Pseudomonas aeruginosa PA3852 GST N-terminal domain-containing protein

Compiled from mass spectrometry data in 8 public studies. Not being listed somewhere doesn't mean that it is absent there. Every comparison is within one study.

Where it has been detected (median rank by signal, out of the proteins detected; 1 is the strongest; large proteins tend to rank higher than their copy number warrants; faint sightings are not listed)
cultured cells — no. 1100 of 2800 (7 studies, 630 to 1900)
cultured cells (Pseudomonas aeruginosa with Pseudomonas phage WCHPA-P1) — no. 2300 of 3400 (1 study)

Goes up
Pseudomonas aeruginosa cultured in LB medium to early stationary phase | oxaborole-resistant mutant 5 vs wild type | 1.6× (n=4)
Pseudomonas aeruginosa cultured in LB medium to early stationary phase | oxaborole-resistant mutant 7 vs wild type | 1.7× (n=4)

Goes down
Pseudomonas aeruginosa clinical isolate LESB58 grown in cation-adjusted Mueller-Hinton broth | carbenicillin (4 h) vs untreated 4 h control | 12× (n=4)